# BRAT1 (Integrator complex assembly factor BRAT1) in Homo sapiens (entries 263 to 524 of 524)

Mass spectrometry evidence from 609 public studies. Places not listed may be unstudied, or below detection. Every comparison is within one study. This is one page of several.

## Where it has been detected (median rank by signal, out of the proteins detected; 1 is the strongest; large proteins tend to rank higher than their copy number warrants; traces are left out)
- induced neurons	#4100 of 8700 (2 studies, 3400 to 4800)
- A549-hACE2 cells	#3600 of 6700 (1 study)
- A431 cells	#4000 of 8000 (2 studies, 3900 to 4000)
- thoracic aorta	#3700 of 6800 (1 study)
- DAOY cells	#3400 of 5900 (2 studies, 3000 to 3900)
- BT-20 cells	#4000 of 8100 (1 study)
- MOLT-4 cells	#3200 of 5000 (1 study)
- kidney cortex	#3500 of 6200 (1 study)
- Panc 10.05 cells	#3300 of 5500 (1 study)
- neural stem cells	#4100 of 8400 (2 studies, 3600 to 4700)
- skin tumor	#3600 of 6500 (1 study)
- AC16 cells	#3600 of 6500 (2 studies, 3500 to 3800)
- TT cells	#4100 of 8100 (1 study)
- stem cell-derived cerebral organoids	#3400 of 5600 (1 study)
- iPSC-derived cardiomyocyte differentiation culture	#3000 of 4400 (1 study)
- LPS141 cells	#4100 of 8200 (1 study)
- iPSC-derived neural cells	#4200 of 8300 (1 study)
- iPSC-derived neurons	#4000 of 7500 (4 studies, 3200 to 5300)
- MEG-01 cells	#3900 of 7300 (2 studies, 3000 to 4900)
- pericytes	#3700 of 6500 (1 study)
- pericytes (Homo sapiens with Human immunodeficiency virus 1 with Severe acute respiratory syndrome coronavirus 2)	#3700 of 6500 (1 study)
- A549-ACE2 cells (Homo sapiens with Severe acute respiratory syndrome-related coronavirus)	#3500 of 5700 (1 study)
- neural progenitor cells	#3900 of 7300 (3 studies, 3600 to 4400)
- peripheral blood AML blasts	#3500 of 5500 (1 study)
- synovial membrane	#3900 of 7000 (1 study)
- AML cells	#3600 of 5800 (4 studies, 1900 to 4400)
- lung	#4600 of 9800 (2 studies, 4200 to 5000)
- A549-ACE2 cells (Homo sapiens with Severe acute respiratory syndrome coronavirus 2)	#3500 of 5700 (3 studies, 2900 to 4000)
- iPSC-derived astrocytes	#3600 of 6100 (2 studies, 2900 to 4400)
- HMy2.C1R cells	#4100 of 7700 (1 study)
- cancer-associated fibroblasts	#3800 of 6700 (2 studies, 3500 to 4100)
- HaCaT cells (Homo sapiens with Human alphaherpesvirus 1)	#3800 of 6600 (1 study)
- EBC-1 cells	#3900 of 7100 (1 study)
- pericytes (Homo sapiens with Severe acute respiratory syndrome coronavirus 2)	#3800 of 6500 (1 study)
- pancreatic stroma	#3400 of 5300 (1 study)
- KCNR cells	#4400 of 8700 (1 study)
- A549-ACE2 cells	#3600 of 5700 (3 studies, 2900 to 3800)
- colon organoids	#4100 of 7500 (1 study)
- H441 cells	#4200 of 7700 (2 studies, 4100 to 4300)
- NCI-H292 cells	#3700 of 6000 (1 study)
- foreskin fibroblasts	#4000 of 7200 (1 study)
- CD4+ T cells	#4200 of 7700 (2 studies, 3200 to 5200)
- THP-1 macrophages	#3600 of 5600 (4 studies, 3100 to 3900)
- testis	#3700 of 5700 (1 study)
- HT-29 cells	#4400 of 8300 (4 studies, 2900 to 5100)
- HPNE cells	#3400 of 4900 (1 study)
- kidney tubules	#3400 of 5000 (1 study)
- CD34+ hematopoietic stem/progenitor cells	#4100 of 7000 (1 study)
- SW1990 cells	#4100 of 7000 (1 study)
- pancreatic islets	#4100 of 6900 (1 study)
- exocrine pancreas	#4000 of 6700 (1 study)
- Hep3B2.1-7 cells	#4000 of 6600 (1 study)
- exocrine pancreas parenchyma	#3800 of 5900 (1 study)
- JeKo-1 cells	#3700 of 5500 (1 study)
- SNU-423 cells	#4100 of 6600 (1 study)
- iPSC-derived neuronal cells	#4400 of 7600 (1 study)
- glioblastoma cells	#4300 of 7200 (3 studies, 2400 to 4400)
- AsPC-1 cells	#4100 of 6700 (1 study)
- mesenchymal stem cells	#4400 of 7500 (1 study)
- ovarian clear cell carcinoma cells	#3900 of 6100 (1 study)
- HepG2 cells	#4600 of 8200 (9 studies, middle half 4100 to 4900)
- MFM223 and MDA-MB-231 cells	#4200 of 6900 (1 study)
- vertebra bone marrow	#3800 of 5400 (1 study)
- iPSC-derived endothelial cells	#4200 of 6700 (1 study)
- skin organoid epidermis	#4300 of 7100 (1 study)
- LNCaP AI cells	#4200 of 6700 (1 study)
- placenta barrier model	#4300 of 7000 (1 study)
- ovarian tumor	#4300 of 6800 (2 studies, 4100 to 4400)
- cerebral organoids	#4500 of 7500 (3 studies, 4000 to 4800)
- bone marrow plasma cells	#4000 of 5900 (1 study)
- Ishikawa cells	#4300 of 6800 (1 study)
- iPSC-derived cardiomyocytes	#5500 of 11000 (1 study)
- brain endothelial cells	#4900 of 8500 (1 study)
- endothelial colony forming cells	#4800 of 8300 (1 study)
- ARPE-19 cells	#4800 of 8300 (1 study)
- HUVEC	#4900 of 8500 (3 studies, 4400 to 5600)
- aortic endothelial cells	#5000 of 8600 (1 study)
- kidney endothelial cells	#5000 of 8500 (1 study)
- patient-derived tumoroids	#4400 of 6600 (1 study)
- OV231 cells	#4600 of 7200 (1 study)
- mammary xenograft tumor (Homo sapiens with Mus musculus)	#4900 of 8300 (1 study)
- lung endothelial cells	#5100 of 8500 (1 study)
- fibroblasts (Homo sapiens with Human betaherpesvirus 5)	#4600 of 6900 (1 study)
- iPSC-derived dopaminergic neurons	#5200 of 8800 (1 study)
- mesangial cells	#4600 of 6800 (1 study)
- cholangiocytes	#4900 of 7500 (1 study)
- pancreatic tumor	#4900 of 7600 (1 study)
- fibroblasts	#4800 of 7200 (2 studies, 4600 to 5000)
- blood outgrowth endothelial cells	#5300 of 8300 (1 study)
- iPSC-derived retinal pigment epithelium	#5100 of 7600 (1 study)
- cardiac endothelial cells	#5400 of 8400 (1 study)
- microglia	#5000 of 7200 (1 study)
- LP-1 cells	#5300 of 8100 (1 study)
- head and neck squamous cell carcinoma tumor	#5800 of 9200 (1 study)
- liver endothelial cells	#5600 of 8400 (1 study)
- SEM cells	#5500 of 8100 (1 study)
- kidney tubular epithelial cells	#6200 of 9200 (1 study)

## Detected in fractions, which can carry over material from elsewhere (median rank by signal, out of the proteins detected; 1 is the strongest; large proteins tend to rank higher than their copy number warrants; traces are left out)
- SHEP21N cells, membranes	#260 of 3200 (1 study)
- H1299 cells, nuclear inclusions	#670 of 3300 (1 study)
- HEK293 cells, cytosol	#1000 of 3500 (1 study)

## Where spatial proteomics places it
- cytosol	U2OS cells, NCI-H2009 cells, Flp-In 293 cells, HEK293 cells, SGBS adipocytes, iNeurons, CFBE41o- cells, A549 cells

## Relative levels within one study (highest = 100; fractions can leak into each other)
- U-937 cells 100, NB4 cells 85, HL-60 cells 77, OCI-AML5 cells 74, down to ME-1 cells 36
- SK-MEL-3 cells 100, G-361 cells 96, SH-4 cells 75, RPMI-7951 cells 64, down to SK-MEL-1 cells 45
- A3 cells 100, PEER cells 90, TANOUE cells 84, Jurkat cells 78, down to NALL-1 cells 33
- KYSE-270 cells 100, COR-L24 cells 44, SU.86.86 cells 42, TT cells 28
- U2OS cells 100, HCT116 cells 85, HEK293T cells 59, RPE1 cells 42
- Hep3B cells 100, HLE cells 100, PH5CH hepatocytes 97, HLF cells 96, down to HuH-1 cells 35
- MIA PaCa-2 cells 100, HPAC cells 21, PANC-1 cells 21, Panc 10.05 cells 20, down to SW1990 cells 15
- PH5CM-LTb1 cells 100, PH5CH-LTm cells 80, Hep3B cells 67, HLE cells 67, down to HuH-1 cells 24
- NLF cells 100, SH-SY5Y cells 55, NBL-S cells 48
- ES-2 cells 100, IGROV1 cells 96, NIH:OVCAR-3 cells 83, JHOC-5 cells 70, down to OVSAHO cells 39
- fractions of neural stem cells: cytosol 100, whole 84, nucleus 31

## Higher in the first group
- 22Rv1 prostate cancer cells vs benign RWPE-1 cells, both in MEM, in human 22Rv1 prostate cancer cells vs human RWPE-1 benign prostate epithelial cells: 1.6× (n=3)
- osteogenic induction for 14 days vs growth medium (day 0), control shRNA cells, in human ASC/TERT1 adipose-derived mesenchymal stem cells carrying a control shRNA vector: 2× (n=3)
- EBV infection (2 days) vs uninfected, in primary B cells isolated from human peripheral blood and cultured: 1.7× (n=3)
- EBV infection (4 days) vs uninfected, in primary B cells isolated from human peripheral blood and cultured: 2.3× (n=3)
- EBV infection (7 days) vs uninfected, in primary B cells isolated from human peripheral blood and cultured: 1.7× (n=3)
- rosiglitazone vs solvent control, in adipocytes differentiated in culture from stromal vascular fraction cells of human subcutaneous adipose tissue: 1.7× (n=7)
- orthochromatic stage vs polychromatophilic stage, in FACS-sorted erythroid cells from in vitro differentiation of human CD34+ hematopoietic stem and progenitor cells: 4.3× (n=4)
- neoplastic parenchyma vs histologically healthy acinar parenchyma, in microdissected parenchymal regions of pancreas from pancreatic ductal adenocarcinoma patients: 3.4× (n=9)
- heat shock vs control, in crude chromatin fraction of human HEK293 cells: 4× (n=3)
- heat shock followed by recovery vs control, in crude chromatin fraction of human HEK293 cells: 3.8× (n=3)
- L444P GCase overexpression vs empty vector, in human Flp-In T-REx HEK293 cells inducibly expressing V5-FLAG-tagged GCase or empty vector: 1.6× (n=2)
- HCMV infection (48 h) vs mock, in wild-type cells, in human HFF-1 foreskin fibroblasts: 1.6× (n=4)
- poliovirus (4 h) vs mock, in polysomes isolated from human Huh7 cells: quantified only in Polio 4 h (n=3)
- iPSC 201B7 vs parental dermal fibroblasts, in human induced pluripotent stem cells 201B7 vs human dermal fibroblasts HDF1388 in culture: 1.6× (n=3)
- passage 0 vs day 17 of differentiation, in human induced pluripotent stem cells differentiated into keratinocytes in culture: 1.6× (n=5)
- hypoxia (1% O2, 48 h) then 5-day normoxic recovery vs normoxia at day 25, in iPSC-derived kidney organoids at day 25 of differentiation: 1.7× (n=4)
- wheldone (1 µM, 24 h) vs DMSO, in human OV231 ovarian cancer cells: 1.8× (n=3)
- PC3 prostate cancer cells vs benign RWPE-1 cells, both in MEM, in human PC3 prostate cancer cells vs human RWPE-1 benign prostate epithelial cells: 1.5× (n=3)
- STAU1 knockdown vs control, in human RD embryonal rhabdomyosarcoma cells: 2× (n=3)
- MZ1-resistant vs parental, in human SUM159 breast cancer cells: 2.5× (n=4)
- 32 °C vs 37 °C in CPSF6 knockdown cells, in human U-2 OS osteosarcoma cells: 2× (n=4)
- olaparib vs DMSO, both ARH3 knockout with 90 min H2O2, in chromatin fraction of human U2OS ARH3 knockout cells: 2.1× (n=4)
- H2O2 (5 min) vs untreated, in chromatin fraction of human U2OS cells: 2.6× (n=4)
- H2O2 (20 min) vs untreated, in chromatin fraction of human U2OS cells: 2.6× (n=4)

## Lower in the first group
- 6 Gy irradiation (48 h) vs untreated, in PBRM1 knockout cells, in human 1BR3-hTERT immortalized fibroblasts: 1.4× (n=2)
- PeS-9 (4 µM, 48 h) vs DMSO vehicle, in human 22Rv1 prostate cancer cells: 1.7× (n=3)
- gemcitabine (20 nM, 24 h) vs untreated, in human A375 melanoma cells: 1.5× (n=3)
- vemurafenib (24 h) vs untreated, in human A375 melanoma cells: 1.7× (n=3)
- CR-1-31-B (10 nM, 36 h) vs DMSO, in human A375 melanoma cells: 1.6× (n=4)
- tubercidin vs DMSO, SARS-CoV infected, in human A549-ACE2 cells: 1.5× (n=4)
- tubercidin vs DMSO, SARS-CoV-2 infected, in human A549-ACE2 cells: 1.5× (n=4)
- RS-35d (20 µM, 24 h) vs DMSO vehicle, in human BxPC-3 pancreatic ductal adenocarcinoma cells: 6× (n=3)
- differentiated cells vs stem cells, in differentiated epithelial cells of human colon organoids grown in vitro vs stem cells of human colon organoids grown in vitro: 1.8× (n=3)
- interferon gamma (600 ng/ml, 48 h) vs DMSO vehicle control, in colorectal cancer patient-derived organoid cells expanded in culture: 1.7× (n=3)
- cortical organoids (IDMA medium) vs undifferentiated iPSCs, in 10-week cortical organoids differentiated from human induced pluripotent stem cells vs human induced pluripotent stem cells (UCLiOO017-A-1 line): 7.8× (n=3)
- cortical organoids (BrainPhys medium) vs undifferentiated iPSCs, in 10-week cortical organoids differentiated from human induced pluripotent stem cells vs human induced pluripotent stem cells (UCLiOO017-A-1 line): 11× (n=3)
- covalent PIN1 inhibitor CL41 vs DMSO, in cultured human cells: 1.5× (n=2)
- covalent PIN1 inhibitor CL71 vs DMSO, in cultured human cells: 1.4× (n=2)
- embryoid body differentiation vs undifferentiated stem cells, in embryoid bodies differentiated from human HS980 embryonic stem cells vs human HS980 embryonic stem cells: 1.3× (n=3)
- 20 µM berberine vs DMSO control, in human HCT116 colon cancer cells: 2.6× (n=3, technical repeats)
- 40 µM berberine vs DMSO control, in human HCT116 colon cancer cells: 2× (n=3, technical repeats)
- CSC-enriched spheroids in serum-free 3D culture vs adherent parental cells in serum-containing medium, in human HCT116 colorectal cancer cells: 2.8× (n=3)
- chronic heat stress 39 °C for 1 day vs 37 °C, Hsp90α knockout, in human HEK293T cells: 2.3× (n=3)
- chronic heat stress 39 °C for 4 days vs 37 °C, Hsp90α knockout, in human HEK293T cells: 1.5× (n=3)
- chronic heat stress 39 °C for 1 day vs 37 °C, Hsp90β knockout, in human HEK293T cells: 2.5× (n=3)
- chronic heat stress 39 °C for 4 days vs 37 °C, Hsp90β knockout, in human HEK293T cells: 1.8× (n=3)
- DMAC1 knockout vs wild type, in human HEK293T cells: 1.7× (n=3)
- MG132 vs DMSO in complete medium, in human HEK293T cells: 1.7× (n=4)
- MG132 vs DMSO in cysteine-free medium, in human HEK293T cells: 2× (n=4)
- narciclasine (24 h) vs DMSO, in human HMC3 microglial cells: 2.3× (n=3)
- Torin2 (24 h) vs DMSO, in human HMC3 microglial cells: 1.6× (n=3)
- PHD2 and GSTP1 double knockout vs control, in human HT29 colorectal cancer cells: 1.5× (n=3)
- 10 mM FAC with copper vs untreated, in human Huh7 hepatoma cells: 1.6× (n=4)
- DMAG-17 (3 days) vs untreated, in proliferative early-passage human IMR90 lung fibroblasts: 2.3× (n=3)
- serum starvation (0.01% FBS, 1 day) vs complete medium, in proliferative early-passage human IMR90 lung fibroblasts: 1.7× (n=3)
- induced hepatocytes vs iPSCs, both control, in induced hepatocytes differentiated from human iPSCs in culture vs human induced pluripotent stem cells: quantified only in iPSC control (n=5)
- Ngn2-induced neurons (18 days) vs hiPSCs, in human hiPSC-derived Ngn2-induced neurons vs human hiPSCs: 2.2× (n=2)
- day 12 vs day 0 of neuronal differentiation, in H9 human embryonic stem cells differentiating into induced neurons by NGN2 induction: 1.4× (n=2)
- 9 days of differentiation vs undifferentiated iPSCs, in human iPSC-derived NGN2-induced glial-free excitatory neurons (igNeurons) differentiated from iPSCs: 3.6× (n=3)
- day 40 neurons vs undifferentiated iPSCs, in human iPSC-derived NGN2-induced glial-free excitatory neurons (igNeurons) differentiated from iPSCs: 9.7× (n=3)
- day 7 of neuronal induction vs undifferentiated iPSCs, in human iPSC-derived cells carrying doxycycline-inducible NGN2, cultured feeder-free: 2.6× (n=3)
- day 14 of neuronal induction vs undifferentiated iPSCs, in human iPSC-derived cells carrying doxycycline-inducible NGN2, cultured feeder-free: 2.1× (n=3)
- day 7 of neuronal differentiation vs undifferentiated iPSCs, in human KOLF2.1J iPSCs differentiated into neurons in culture: 4.1× (n=5)
- day 10 of neuronal differentiation vs undifferentiated iPSCs, in human KOLF2.1J iPSCs differentiated into neurons in culture: 3.8× (n=5)
- day 14 of neuronal differentiation vs undifferentiated iPSCs, in human KOLF2.1J iPSCs differentiated into neurons in culture: 4.1× (n=5)
- day 21 of neuronal differentiation vs undifferentiated iPSCs, in human KOLF2.1J iPSCs differentiated into neurons in culture: 4.1× (n=5)
- day 28 of neuronal differentiation vs undifferentiated iPSCs, in human KOLF2.1J iPSCs differentiated into neurons in culture: 5.5× (n=5)
- day 4 of differentiation vs day 0 iPSCs, in human Ff-I01 iPSCs differentiated into hepatocyte-like cells in 2D culture: 1.9× (n=2)
- day 7 of differentiation vs day 0 iPSCs, in human Ff-I01 iPSCs differentiated into hepatocyte-like cells in 2D culture: 2× (n=3)
- day 9 of differentiation vs day 0 iPSCs, in human Ff-I01 iPSCs differentiated into hepatocyte-like cells in 2D culture: 2× (n=3)
- day 11 of differentiation vs day 0 iPSCs, in human Ff-I01 iPSCs differentiated into hepatocyte-like cells in 2D culture: 2.2× (n=3); this study has 3 more such comparisons
- apical-out suspension culture vs Matrigel culture, both in differentiation medium for 6 days, in human jejunal enteroids derived from adult stem cells: 3× (n=4)
- CTL019 CAR-T cells (3 days) vs no CAR-T cells, non-targeting control, in human JeKo-1 mantle cell lymphoma cells with CRISPR activation: 1.6× (n=3)
- C646 (20 µM) vs DMSO, in human Jurkat T cells: quantified only in DMSO (n=3)
- PMA vs untreated, in SNORD127-inactivated cells, in human K562 cells with SNORD127 gene inactivated: 1.8× (n=3)
- PMA vs untreated, in SNORD98-inactivated cells, in human K562 cells with SNORD98 gene inactivated: 1.8× (n=4)
- PMA vs untreated, in SNORD91A-inactivated cells, in human K562 cells with SNORD91A gene inactivated: 2.2× (n=4)
- hypoxia (1% O2, 48 h) vs normoxia at day 20, in iPSC-derived kidney organoids at day 20 of differentiation: 1.7× (n=4)
- differentiation day 1 (24 h) vs proliferating myoblasts (day -1), in immortalized human KM155C25 skeletal muscle satellite cells: 1.3× (n=3)
- differentiation day 3 (72 h) vs proliferating myoblasts (day -1), in immortalized human KM155C25 skeletal muscle satellite cells: 1.4× (n=3)
- differentiation day 4 (96 h) vs proliferating myoblasts (day -1), in immortalized human KM155C25 skeletal muscle satellite cells: 1.5× (n=3)
- 10 nM R1881 vs ethanol vehicle, in human LNCaP cells grown in charcoal-stripped serum medium: 2× (n=3)
- compound T (48 h) vs DMSO, in human LNCaP cells: 4.4× (n=3)
- day 15 of differentiation vs day 0, wild type, in human LUHMES cells differentiated towards neurons in culture: 5.8× (n=3)
- long-term estrogen-deprived (LTED) vs parental, both serum-starved and unstimulated, in human MCF7 breast cancer cells: 1.7× (n=3)
- tamoxifen-resistant (TAMR) vs parental, both serum-starved and unstimulated, in human MCF7 breast cancer cells: 2.7× (n=3)
- long-term estrogen-deprived (LTED) cells in their own estrogen-free medium vs parental cells in normal medium, in human MCF7 breast cancer cells: 1.7× (n=3)
- tamoxifen-resistant (TAMR) cells with 4-hydroxytamoxifen vs parental cells in normal medium, in human MCF7 breast cancer cells: 1.7× (n=3)
- long-term estrogen deprivation vs parental regular medium, in human MCF7 breast cancer cells: 1.8× (n=3)
- palbociclib (7 days) vs DMSO, in serum-containing medium, in human MDA-MB-231 breast cancer cells: 1.3× (n=2)
- JPH203 vs untreated, in human MIA PaCa-2 pancreatic cancer cells: 1.3× (n=3)
- E14 (1 µM, 18 h) vs DMSO, in human MM.1S multiple myeloma cells: 2.3× (n=4)
- IFN-γ (48 h) vs no IFN-γ, both with PTP4A1 siRNA, in human NCI-H1944 lung adenocarcinoma cells: 1.3× (n=3)
- compound T (48 h) vs DMSO, in human NCI-H660 cells: 1.5× (n=3)
- doxycycline-induced CDS2 knockout vs DMSO vehicle, in human OMM2.5 uveal melanoma cells expressing Cas9 with a doxycycline-inducible CDS2 sgRNA: 1.6× (n=3)
- compound T (48 h) vs DMSO, in human PC3 cells: 6.2× (n=3)
- β-boswellic acid (50 µM, 48 h) vs untreated, in human PC-3 prostate cancer cells: 1.7× (n=3)
- doxycycline-induced EWSR1-FLI1 knockdown vs untreated, in human RD-ES Ewing sarcoma cells with doxycycline-inducible EWSR1-FLI1 shRNA: 1.6× (n=3)
- day 3 vs day 0 of neuronal induction, 2D culture, in human ReNcell neural stem cells differentiated into neurons: 1.8× (n=2)
- day 8 vs day 0 of neuronal induction, 2D culture, in human ReNcell neural stem cells differentiated into neurons: 2× (n=2)
- day 18 vs day 0 of neuronal induction, 2D culture, in human ReNcell neural stem cells differentiated into neurons: 1.9× (n=2)
- 10 µM TBBPA vs DMSO (8 days), in in vitro differentiated human SGBS adipocytes: 2× (n=4)
- retinoic acid (7 days) vs vehicle, in human SH-SY5Y neuroblastoma cells: 1.6× (n=3)
- retinoic acid in 10% FBS for 6 days vs undifferentiated, in human SH-SY5Y neuroblastoma cells: 2.5× (n=3)
- retinoic acid then retinoic acid plus TPA in 10% FBS for 6 days vs undifferentiated, in human SH-SY5Y neuroblastoma cells: 4.7× (n=3)
- retinoic acid in 3% FBS for 6 days vs undifferentiated, in human SH-SY5Y neuroblastoma cells: 2.3× (n=3)
- retinoic acid then retinoic acid plus TPA in 3% FBS for 6 days vs undifferentiated, in human SH-SY5Y neuroblastoma cells: 2.1× (n=3)
- hypoxia vs normoxia, both at pH 6.4, in human SW1222 colorectal cancer cells: 3.2× (n=3)
- acidic pH 6.4 vs pH 7.4, both in hypoxia, in human SW1222 colorectal cancer cells: 2.9× (n=3)
- oxaliplatin vs untreated, both with scramble siRNA, in human SW620 colorectal cancer cells: quantified only in siScramble (n=3)
- oxaliplatin vs untreated, both with OGT knockdown, in human SW620 colorectal cancer cells: quantified only in siOGT (n=3)
- day 60 vs day 40, in intact dorsal forebrain-enriched telencephalic organoids grown from human H9 embryonic stem cells: 1.4× (n=3)
- Nutlin-3a (24 h) vs DMSO, in parental cells, in human U2OS osteosarcoma cells: 1.7× (n=10)
- EL133 vs DMSO, in human U2OS cells: 2.7× (n=4)
- Bardoxolone vs DMSO, in human U2OS cells: 2.2× (n=4)

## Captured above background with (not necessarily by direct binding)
- StcE E447D pull-down vs unenriched lysate, in StcE E447D mucin pull-downs from human Capan-2 pancreatic cancer cell lysate vs human Capan-2 pancreatic cancer cell lysate: 22× (n=3)
- anti-FLAG (FLAG-TCF7L1) pull-down vs IgG control, in chromatin immunoprecipitates from doxycycline-induced human H9-TCF7L1 embryonic stem cells: 13× (n=3)
- anti-PDZD8 immunoprecipitation vs no-antibody control, in immunoprecipitates from DSP-crosslinked human HCT116 cells: 2.8× (n=3)
- anti-Protrudin immunoprecipitation vs no-antibody control, in immunoprecipitates from DSP-crosslinked human HCT116 cells: 3.6× (n=3)
- HBc-HA pull-down vs empty vector control pull-down, in anti-HA pull-downs from human HepG2-NTCP cells transfected with empty vector or HA-tagged hepatitis B virus core protein: quantified only in HBc-HA (n=3)
- E273T envelope pull-down vs control pull-down, in anti-FLAG pull-downs from human Huh7 cells expressing FLAG-tagged dengue virus envelope protein: 7.9× (n=3)
- MYB ChIP vs IgG ChIP, both DMSO-treated, in ChIP pull-downs of crosslinked chromatin from human Jurkat cells: 7.9× (n=4)
- MYB ChIP vs IgG ChIP, both dTAG-treated, in ChIP pull-downs of crosslinked chromatin from human Jurkat cells: 5.5× (n=4)
- anti-Migfilin pull-down vs control IgG pull-down, in anti-Migfilin or control IgG immunoprecipitates from human KP4 pancreatic cancer cells: quantified only in Migfilin IP (n=3)
- Flag-UBL3 pull-down vs Flag empty vector, in anti-FLAG pull-downs from human MDA-MB-231 cells: quantified only in Flag-UBL3 (n=3)
- Flag-UBL3 pull-down vs Flag-UBL3 C113/114A mutant pull-down, in anti-FLAG pull-downs from human MDA-MB-231 cells: quantified only in Flag-UBL3 (n=3)
- TurboID-TRIM52 pull-down vs TurboID-EGFP pull-down, both with epoxomicin, in streptavidin pull-downs of biotinylated proteins from human RKO cells expressing TurboID-TRIM52 vs streptavidin pull-downs of biotinylated proteins from human RKO cells expressing TurboID-EGFP: 3.3× (n=3)
- RNF4-TULIP2 pull-down vs RNF4-TULIP2-ΔGG pull-down, in Ni-NTA pull-downs of RNF4-TULIP2 constructs from human U2OS cells: 3.9× (n=2)
- anti-BRAT1 IP from wild type vs BRAT1 knockout cells, in anti-BRAT1 immunoprecipitates from human U2OS cells: 1400× (n=3)
- YFP-PML pull-down vs wild-type control pull-down, both untreated, in anti-GFP nanobody pull-downs from nuclear extracts of human U2OS cells: 7× (n=4)
- GFP-VPS4a pull-down vs GFP control pull-down, in anti-GFP pull-downs from human U2OS cells: quantified only in VPS4a bait (n=3)

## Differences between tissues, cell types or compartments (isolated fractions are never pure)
- nucleus vs cytosol, resting cells, in Homo sapiens CD4+ T cells: 3× lower (n=3)
- membrane/organelle fraction vs cytosol, resting cells, in Homo sapiens CD4+ T cells: 1.7× lower (n=3)
- fibroblasts vs iPSCs, in Homo sapiens: 1.3× lower (n=3)
- nuclear fraction vs cytoplasmic fraction, in Homo sapiens HEK293F cells: 2.5× higher (n=4)
- microsomes vs cell lysate, in human HEK293T cells expressing cleavable epitope-tagged SEC61b: 1.6× lower (n=3)
- HepG2 cells vs PH5CH hepatocytes, in Homo sapiens: 1.7× lower (n=3)
- KURAMOCHI vs NIHOVCAR3 cells, in Homo sapiens: 2.2× lower (n=6)
- nucleus vs whole cell input, in human neural stem cells: 2.6× lower (n=4)
- nucleus vs cytosol, in human neural stem cells: 3.3× lower (n=4)
- RKO cells vs iPSCs, in Homo sapiens: 1.6× higher (n=3)

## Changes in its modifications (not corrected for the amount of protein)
- S582 phosphorylation (Q6PJG6): HBSS starvation (1 h) vs fed DMEM, in human A549 cells: 1.9× higher (n=6)
- S742 phosphorylation (Q6PJG6): cisplatin for 24 h vs untreated, V5-CT45 cells, in human OVCAR5 ovarian cancer cells: 1.5× lower (n=4)
- S742 phosphorylation (Q6PJG6): DYRK1A(WT)-SFB overexpression vs parental, in human RPE-1 retinal pigment epithelial cells: 1.8× higher (n=4)
- S742 phosphorylation (Q6PJG6): kinase-dead DYRK1A(K188R)-SFB vs wild-type DYRK1A-SFB overexpression, in human RPE-1 retinal pigment epithelial cells: 1.7× lower (n=4)
- S742 phosphorylation (Q6PJG6): differentiated adipocytes (solvent) vs preadipocytes, in differentiated human SGBS adipocytes at day 12 vs human SGBS preadipocytes: 4.5× higher (n=4)
- T745 phosphorylation (Q6PJG6): okadaic acid vs untreated, in human retinal pigment epithelial cells: 1.3× higher (n=3)
- T745 phosphorylation (Q6PJG6): DYRK1B-SFB overexpression (doxycycline, 36 h) vs DYRK1B control line, in human RPE1 epithelial cells: 1.8× lower (n=2)
- Y675 phosphotyrosine (Q6PJG6): BTK L528W vs wild-type BTK, both DMSO-treated, in human TMD8 lymphoma cells expressing BTK: 1.4× lower (n=2)
- Y675 phosphotyrosine (Q6PJG6): pirtobrutinib vs DMSO in wild-type BTK cells, in human TMD8 lymphoma cells expressing BTK: 1.9× lower (n=2)